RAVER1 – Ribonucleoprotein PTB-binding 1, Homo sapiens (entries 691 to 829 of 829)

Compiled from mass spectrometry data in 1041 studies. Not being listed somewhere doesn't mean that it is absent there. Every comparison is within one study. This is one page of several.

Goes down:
proliferative early-passage human IMR90 lung fibroblasts; Inflachromene (5 days) vs untreated: 1.5x (n=3)
induced hepatocytes differentiated from human iPSCs in culture vs human induced pluripotent stem cells; induced hepatocytes vs iPSCs, both control: 1.6x (n=5)
human hiPSC-derived Ngn2-induced neurons vs human hiPSCs; Ngn2-induced neurons (18 days) vs hiPSCs: 4.9x (n=2)
H9 human embryonic stem cells differentiating into induced neurons by NGN2 induction; day 6 vs day 0 of neuronal differentiation: 1.3x (n=2)
H9 human embryonic stem cells differentiating into induced neurons by NGN2 induction; day 8 vs day 0 of neuronal differentiation: 2.1x (n=2)
H9 human embryonic stem cells differentiating into induced neurons by NGN2 induction; day 10 vs day 0 of neuronal differentiation: 2.4x (n=2)
H9 human embryonic stem cells differentiating into induced neurons by NGN2 induction; day 12 vs day 0 of neuronal differentiation: 2.4x (n=2)
day-12 induced neurons derived from human H9 embryonic stem cells; ATG12 knockout vs wild type: 1.4x (n=3)
human iPSC-derived NGN2-induced glial-free excitatory neurons (igNeurons) differentiated from iPSCs; 9 days of differentiation vs undifferentiated iPSCs: 5.6x (n=3)
human iPSC-derived NGN2-induced glial-free excitatory neurons (igNeurons) differentiated from iPSCs; day 40 neurons vs undifferentiated iPSCs: quantified only in iPSC day 0 (n=3)
human iPSC-derived cells carrying doxycycline-inducible NGN2, cultured feeder-free; day 7 of neuronal induction vs undifferentiated iPSCs: 5.1x (n=3)
human iPSC-derived cells carrying doxycycline-inducible NGN2, cultured feeder-free; day 14 of neuronal induction vs undifferentiated iPSCs: 2.8x (n=3)
human iPSC-derived cardiomyocytes; day 60 vs day 5 of maturation, wild type: 2.8x (n=3)
human iPSC-derived cardiomyocytes; day 60 vs day 5 of maturation, cTnC D65A mutant: 3.5x (n=3)
human iPSC-derived endothelial cells vs human induced pluripotent stem cells; iPSC-derived endothelial cells (day 21) vs undifferentiated iPSCs: 2.3x (n=3)
human induced pluripotent stem cells differentiated into keratinocytes in culture; day 17 of differentiation vs day 0: 1.6x (n=5)
human KOLF2.1J iPSCs differentiated into neurons in culture; day 7 of neuronal differentiation vs undifferentiated iPSCs: 3.6x (n=5)
human KOLF2.1J iPSCs differentiated into neurons in culture; day 10 of neuronal differentiation vs undifferentiated iPSCs: 6.7x (n=5)
human KOLF2.1J iPSCs differentiated into neurons in culture; day 14 of neuronal differentiation vs undifferentiated iPSCs: 6.4x (n=5)
human KOLF2.1J iPSCs differentiated into neurons in culture; day 21 of neuronal differentiation vs undifferentiated iPSCs: 7.5x (n=5)
human KOLF2.1J iPSCs differentiated into neurons in culture; day 28 of neuronal differentiation vs undifferentiated iPSCs: 5.6x (n=5)
human NGN3-inducible iPSC-derived neurons (NGN3m line) differentiated in culture; day 5 vs day 0 of doxycycline-induced NGN3 differentiation: 2.4x (n=3)
human NGN3-inducible iPSC-derived neurons (NGN3m line) differentiated in culture; day 5 vs day 3 of doxycycline-induced NGN3 differentiation: 1.8x (n=3)
human Ff-I01 iPSCs differentiated into hepatocyte-like cells in 2D culture; day 13 of differentiation vs day 0 iPSCs: 5.4x (n=3)
human Ff-I01 iPSCs differentiated into hepatocyte-like cells in 2D culture; day 21 of differentiation vs day 0 iPSCs: 8.3x (n=3)
human jejunal enteroids derived from adult stem cells; apical-out suspension culture vs Matrigel culture, both in differentiation medium for 6 days: 1.8x (n=4)
NP-40-soluble proteins of human K562 cells; heat shock (0 h recovery) vs mock shock: 1.8x (n=3)
NP-40-soluble proteins of human K562 cells; heat shock (1 h recovery) vs mock shock: 1.7x (n=3)
NP-40-soluble proteins of human K562 cells; heat shock (2 h recovery) vs mock shock: 1.6x (n=3)
NP-40-soluble proteins of human K562 cells; heat shock (3 h recovery) vs mock shock: 1.4x (n=3)
lysosomes isolated by Lyso-IP from human K562 CRISPRi cells (total lysosomal extract); ATP6V1E1 knockdown vs non-targeting control: 1.7x (n=3)
immortalized human KM155C25 skeletal muscle satellite cells; differentiation day 2 (48 h) vs proliferating myoblasts (day -1): 1.4x (n=3)
immortalized human KM155C25 skeletal muscle satellite cells; differentiation day 3 (72 h) vs proliferating myoblasts (day -1): 1.6x (n=3)
immortalized human KM155C25 skeletal muscle satellite cells; differentiation day 4 (96 h) vs proliferating myoblasts (day -1): 1.8x (n=3)
human LNCaP prostate cancer cells vs human RWPE-1 benign prostate epithelial cells; LNCaP prostate cancer cells vs benign RWPE-1 cells, both in MEM: 1.6x (n=3)
human LUHMES cells differentiated towards neurons in culture; day 15 of differentiation vs day 0, wild type: 2.9x (n=3)
laser-microdissected cells from FFPE lymph node tissue of a patient with composite lymphoma; classical Hodgkin lymphoma cells vs small lymphocytic lymphoma cells: 2.3x (n=4, technical repeats)
monocyte-derived myeloid cells from healthy human blood donors vs monocytes from healthy human blood donors; M1 macrophages vs monocytes: 2.5x (n=3)
human MCF7 breast cancer cells; STARD7 shRNA knockdown vs control shRNA: 2.9x (n=3)
human MDA-MB-231 breast cancer cells; palbociclib (7 days) vs DMSO, in serum-containing medium: 2x (n=2)
human MDA-MB-231 breast cancer cells; palbociclib (7 days) vs DMSO, serum-free medium for the last 24 h: 1.7x (n=3)
human MDA-MB-231 breast cancer cells; actinomycin D (18 h) vs untreated: 1.6x (n=5)
human MDA-MB-435 cells; CPYPP (10 µM, 24 h) vs untreated: 3.4x (n=2)
primary human myotubes differentiated in culture from skeletal muscle myoblasts in serum-free medium; IGF1 supplementation vs none, day 5 of differentiation: 1.6x (n=4)
primary human myotubes differentiated in culture from skeletal muscle myoblasts in serum-free medium; day 10 vs day 1 of differentiation, with IGF1: 3.2x (n=4)
human ReNcell neural stem cells differentiated into neurons; day 18 vs day 0 of neuronal induction, 2D culture: 1.6x (n=2)
human RPE1 cells arrested in G1 with palbociclib; palbociclib 6 days vs 2 days: 1.5x (n=3)
human RPE1 cells arrested in G1 with palbociclib; palbociclib alone (enlarged) vs palbociclib plus Torin1 for 6 days: 1.5x (n=3)
human RPE1 cells arrested in G1 with palbociclib; enlarged cells vs contact-inhibited cells, both in palbociclib for 6 days: 1.4x (n=3)
human SH-SY5Y neuroblastoma cells; FT671 vs DMSO, undifferentiated: 1.7x (n=3)
human SH-SY5Y neuroblastoma cells; differentiation for 10 days vs undifferentiated, wild type: 2x (n=3)
human SUM159 breast cancer cells; MZ1-resistant vs parental: 1.6x (n=4)
human THP-1 cells; Semliki Forest virus infection vs mock: 1.5x (n=4)
PMA-differentiated human THP-1 macrophages; MVA infection (12 h) vs mock-infected (12 h): 1.7x (n=2)
PMA-differentiated human THP-1 macrophages; MVA infection with cytosine arabinoside (12 h) vs mock-infected (12 h): 1.7x (n=2)
PMA-differentiated human THP-1 macrophages vs human THP-1 cells; PMA-differentiated M0 macrophages vs undifferentiated THP-1 monocytes: 1.5x (n=3)
XRNAX interphase extracts from KSHV-infected human TREx-BCBL1-RTA cells; lytic reactivation vs latent, both UV-crosslinked: quantified only in latent UV (n=2)

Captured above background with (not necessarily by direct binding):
streptavidin pull-downs of biotinylated proteins from human A549 cells expressing BRD9-TurboID vs streptavidin pull-downs of biotinylated proteins from human A549 cells expressing mCherry-TurboID; BRD9-TurboID vs mCherry-TurboID control: 5x (n=3)
BioID streptavidin pull-downs of BirA*-ARGLU1 from human Flp-In T-REx 293 cells vs streptavidin pull-downs of BirA* control from human Flp-In T-REx 293 cells; BirA*-ARGLU1 pull-down vs BirA* alone, both vehicle-treated: quantified only in ARGLU1 vehicle (n=2)
streptavidin BioID pull-downs from human HEK293 T-REx Flp-In cells; BirA*-ALKBH5 pull-down vs BirA* alone: quantified only in ALKBH5 bait (n=3)
anti-HA pull-downs from formaldehyde-crosslinked human HAP1 cells; SRBD1-HA pull-down vs parental cells without HA tag: 2.2x (n=4)
immunoprecipitates from human HCT116 colon carcinoma cells; anti-p62 immunoprecipitation vs IgG control, trisomy 13 cells with DMSO: quantified only in 13/3 p62 DMSO (n=4)
anti-IGF2BP3 or control IgG immunoprecipitates from human HCT116 cells; anti-IGF2BP3 pull-down vs control IgG, DMSO vehicle: 41x (n=3)
anti-IGF2BP3 or control IgG immunoprecipitates from human HCT116 cells; anti-IGF2BP3 pull-down vs control IgG, tunicamycin: 38x (n=3)
anti-IGF2BP3 or control IgG immunoprecipitates from human HCT116 cells; anti-IGF2BP3 pull-down with RNase wash vs control IgG, DMSO vehicle: 32x (n=3)
GFP-Trap pull-downs from human HEK-293 T-REx Flp-In cells; GFP-METTL9 pull-down vs GFP alone: quantified only in GFP-METTL9 (n=3)
GFP-Trap pull-downs from doxycycline-induced human Flp-In T-REx 293 cells; GFP-FIP200 pull-down vs GFP alone, EBSS starvation for 2 h: 3.5x (n=3)
streptavidin pull-downs from human HEK293 cells; BirA*Flag-tLT330 pull-down vs BirA*Flag alone: 5.2x (n=3)
acyl-biotin exchange streptavidin pull-downs from human HEK293 cells; hydroxylamine-treated (S-palmitoylated protein enrichment) vs no hydroxylamine control: quantified only in hydroxylamine (n=4)
streptavidin pull-downs from human HEK293T cells expressing TurboID, treated with biotin; TurboID-FOXQ1 pull-down vs TurboID alone: 3.5x (n=4)
streptavidin pull-downs of biotinylated proteins from human HEK293T cells expressing BioID-Myc constructs; BioID-Myc-EYA4 pull-down vs BioID-Myc alone: 5x (n=4)
BioID streptavidin pull-downs from human HEK293T cells; TRMT112-BirA* pull-down vs BirA* alone: 2.9x (n=5)
BioID streptavidin pull-downs from human HEK293T cells; TRMT112-BirA* pull-down vs eGFP-BirA*: 3.6x (n=5)
streptavidin pull-downs of biotinylated proteins from human HEK293T cells expressing miniTurbo fusions; ZNF746 miniTurbo pull-down (DMSO) vs NLS-miniTurbo control: 3.6x (n=3)
anti-ERα RIME pull-downs from human HepG2 cells stably expressing wild-type ERα vs IgG control RIME pull-downs from human HepG2 cells stably expressing ERα; ERα pull-down vs IgG control, wild-type ERα vehicle: quantified only in WT vehicle (n=2)
anti-HA pull-downs from human HepG2-NTCP cells transfected with empty vector or HA-tagged hepatitis B virus core protein; HBc-HA pull-down vs empty vector control pull-down: quantified only in HBc-HA (n=3)
GFP-Trap pull-downs from human hTERT-RPE1 cells stably expressing GFP-WDFY2 vs GFP-Trap pull-downs from human hTERT-RPE1 cells stably expressing GFP; GFP-WDFY2 pull-down vs GFP alone: quantified only in GFP-WDFY2 (n=3)
ChIP pull-downs of crosslinked chromatin from human Jurkat cells; MYB ChIP vs IgG ChIP, both DMSO-treated: 5.9x (n=4)
ChIP pull-downs of crosslinked chromatin from human Jurkat cells; MYB ChIP vs IgG ChIP, both dTAG-treated: 6.3x (n=4)
anti-Flag BAR pull-downs from human MCF7-Tet-Off cells with inducible ERα-Flag; ERα-Flag BAR without doxycycline vs with doxycycline (ERα-Flag silenced): 9.7x (n=3)
BAR pull-downs from human MCF7 cells; ERα BAR vs no-primary-antibody control: quantified only in ERα BAR (n=3)
RIME pull-downs from human MCF-7 cells; ERα pull-down vs IgG, both dTRIM24-treated: 23x (n=4)
RIME pull-downs from human MCF7 cells; anti-ER pull-down vs rabbit IgG, both DMSO-treated: 19x (n=4)
RIME pull-downs from human MCF7 cells; anti-ER pull-down vs rabbit IgG, both Nutlin-treated: 30x (n=4)
streptavidin pull-downs from human NB4 promyelocytic leukemia cells differentiated with ATRA for 7 days; BirA-KINDLIN3 vs wild type, both with biotin: quantified only in BirA-KINDLIN3 + biotin (n=3)
RNA-binding protein eRIC pull-downs from cultured patient-derived human osteosarcoma cells; UV crosslinked vs non-crosslinked: 2.5x (n=8)
streptavidin pull-downs from human U2OS cells expressing myc-BirA* constructs; myc-BirA*-TLE3 proximity labelling vs myc-BirA* alone: 3.5x (n=2)
streptavidin pull-downs from human U2OS Flp-In T-REx cells expressing TurboID fusions, induced with tetracycline for 24 h; TurboID-Δ133p53α pull-down vs TurboID alone: 2.4x (n=3)

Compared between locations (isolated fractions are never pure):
Homo sapiens; embryonal carcinoma cells vs foreskin fibroblasts: 5.5x higher (n=3)
Homo sapiens CD4+ T cells; membrane/organelle fraction vs cytosol, resting cells: 2.2x higher (n=3)
microdissected layers of human developing neocortex; cortical plate vs ventricular zone: 2.8x lower (n=4, technical repeats)
Homo sapiens; embryonic stem cells vs foreskin fibroblasts: 4.8x higher (n=3)
Homo sapiens foreskin fibroblasts; nuclear vs cytoplasmic fraction, mock-infected: 5.2x higher (n=3)
Homo sapiens HEK293F cells; nuclear fraction vs cytoplasmic fraction: 24x higher (n=4)
Homo sapiens; hepatic stellate cells vs hepatocytes: 6.6x higher (n=3)
Homo sapiens; HLE cells vs PH5CH hepatocytes: 1.8x lower (n=3)
Homo sapiens; HUVECs vs iPSCs: 2.3x lower (n=3)
extracellular vesicles from conditioned medium of human Jurkat cells; 100,000 g pellet vs 10,000 g pellet: 5x lower (n=3)
Homo sapiens; KURAMOCHI vs OVSAHO cells: 1.9x lower (n=6)
sorted cells of the IDH1-mutant astrocytoma-derived line LGG275 after growth factor withdrawal; CD44-negative GLAST-negative oligodendrocyte-like cells vs CD44-positive GLAST-positive astrocyte-like cells: 1.8x higher (n=3)
Homo sapiens; liver sinusoidal endothelial cells vs hepatocytes: 10x higher (n=3)
Homo sapiens; hSYN1::dTomato+ neurons vs SOX2::EGFP+ progenitors at day 40: 2x lower (n=3)
Homo sapiens; hSYN1::dTomato+ neurons vs SOX2::EGFP+ progenitors at day 60: 1.4x lower (n=3)
Homo sapiens; hSYN1::dTomato+ neurons vs SOX2::EGFP+ progenitors at day 90: 1.3x lower (n=3)
Homo sapiens; PC3 vs 22RV1 cells, both vehicle controls in full medium: 2.2x higher (n=2)
Homo sapiens; RKO cells vs iPSCs: 1.5x lower (n=3)
Homo sapiens; SCC-25 cells vs HSC-6 cells: 1.8x lower (n=3)

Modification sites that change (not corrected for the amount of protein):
S14 phosphorylation (Q8IY67): human retinal pigment epithelial cells; okadaic acid vs untreated: 1.3x lower (n=3)
S17 phosphorylation (Q8IY67): human Jurkat T cells; activation for 18 h vs unstimulated: 1.7x lower (n=3)
S17 phosphorylation (Q8IY67): human RPE1 epithelial cells; DYRK1B-SFB overexpression (doxycycline, 36 h) vs DYRK1B control line: 1.7x lower (n=2)
S17 phosphorylation (Q8IY67): human pluripotent stem cells differentiating into cerebral organoids; 4 days vs 0 min of differentiation: 1.7x higher (n=4)
S17 phosphorylation (Q8IY67): human pluripotent stem cells differentiating into cerebral organoids; 8 days vs 0 min of differentiation: 1.3x higher (n=4)
S512 phosphorylation (Q8IY67): human BL-2 Burkitt lymphoma cells; 30 min anti-IgM stimulation vs unstimulated, both with DMSO solvent: 4.7x lower (n=2)
S512 and/or S524 phosphorylation (Q8IY67): human PANC-1 pancreatic carcinoma cells; vvDD-IL2 vaccinia virus infection vs mock: 2.3x lower (n=4)
S524 phosphorylation (Q8IY67): human BL-2 Burkitt lymphoma cells; 30 min anti-IgM stimulation vs unstimulated, both with DMSO solvent: 3.5x lower (n=2)
S524 phosphorylation (Q8IY67): human BT-474 cells; 10% serum (10 min) vs untreated: 2.1x higher (n=4)
S524 phosphorylation (Q8IY67): human cardiac myocytes (HCM) in culture; 10% serum (10 min) vs untreated: 3.8x higher (n=4)
S524 phosphorylation (Q8IY67): human DLD-1 cells; 10% serum (10 min) vs untreated: 2x higher (n=4)
S524 phosphorylation (Q8IY67): human HepG2 cells; 10% serum (10 min) vs untreated: 3.3x higher (n=4)
S524 phosphorylation (Q8IY67): human skin-derived mast cells cultured from skin; SCF (8 min) vs untreated: 2.5x higher (n=3)
S524 phosphorylation (Q8IY67): human skin-derived mast cells cultured from foreskin tissue; SCF (8 min) vs untreated: 2.5x higher (n=3)
S6 phosphorylation (Q8IY67): human pluripotent stem cells differentiating into cerebral organoids; 4 days vs 0 min of differentiation: 1.4x higher (n=4)
T463 phosphorylation (Q8IY67): human BL-2 Burkitt lymphoma cells; 30 min anti-IgM stimulation vs unstimulated, both with DMSO solvent: 1.6x higher (n=2)
T463 phosphorylation (Q8IY67): human DLD-1 cells; 10% serum (10 min) vs untreated: 1.8x higher (n=4)
T463 phosphorylation (Q8IY67): human HaCaT cells; 10% serum (10 min) vs untreated: 1.5x higher (n=4)
T463 phosphorylation (Q8IY67): human HCT116 cells; Salmonella infection (2 h) vs uninfected: 2.3x lower (n=3)
T463 phosphorylation (Q8IY67): human HCT116 cells; Salmonella infection for 2 h vs 30 min: 1.6x lower (n=3)
T463 phosphorylation (Q8IY67): human Jurkat T cells; activation for 15 min vs unstimulated: 1.9x higher (n=3)
T463 phosphorylation (Q8IY67): human Jurkat T cells; activation for 18 h vs unstimulated: 2.7x higher (n=3)
T463 phosphorylation (Q8IY67): human MDA-MB-231 breast cancer cells; 500 nM HSND80 (4 h) vs DMSO: 1.6x lower (n=4)
T463 phosphorylation (Q8IY67): human OVCAR5 ovarian cancer cells; cisplatin for 24 h vs untreated, V5-CT45 cells: 1.8x lower (n=4)
T463 phosphorylation (Q8IY67): human RPE1 epithelial cells; DYRK1B-SFB overexpression (doxycycline, 36 h) vs DYRK1B control line: 1.3x higher (n=2)
T463 phosphorylation (Q8IY67): human RPE-1 retinal pigment epithelial cells; kinase-dead DYRK1A(K188R)-SFB vs wild-type DYRK1A-SFB overexpression: 1.7x higher (n=4)
T463 phosphorylation (Q8IY67): differentiated human SGBS adipocytes at day 12; 2 µM rosiglitazone vs solvent control: 4.7x higher (n=4)
T463 phosphorylation (Q8IY67): differentiated human SGBS adipocytes at day 12 vs human SGBS preadipocytes; differentiated adipocytes (solvent) vs preadipocytes: 8x lower (n=4)
T463 phosphorylation (Q8IY67): human skin-derived mast cells cultured from skin; SCF (8 min) vs untreated: 3.2x higher (n=3)
T463 phosphorylation (Q8IY67): human skin-derived mast cells cultured from skin; SCF (30 min) vs untreated: 2.9x higher (n=3)
T463 phosphorylation (Q8IY67): human skin-derived mast cells cultured from foreskin tissue; SCF (8 min) vs untreated: 3.2x higher (n=3)
T463 phosphorylation (Q8IY67): human skin-derived mast cells cultured from foreskin tissue; SCF (30 min) vs untreated: 2.9x higher (n=3)